Macaca fascicularis A0A2K5VI56 (Heterogeneous nuclear ribonucleoprotein A1 like 2)

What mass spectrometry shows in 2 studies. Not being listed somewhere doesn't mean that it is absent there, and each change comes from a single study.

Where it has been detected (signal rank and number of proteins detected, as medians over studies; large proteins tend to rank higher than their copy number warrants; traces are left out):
- cerebral cortex [no. 260 of 5300 (1 study)]
- spinal cord [no. 560 of 5200 (1 study)]

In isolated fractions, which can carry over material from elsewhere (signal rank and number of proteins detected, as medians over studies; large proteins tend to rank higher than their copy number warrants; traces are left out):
- cerebral cortex, synaptosomes [no. 680 of 7900 (1 study)]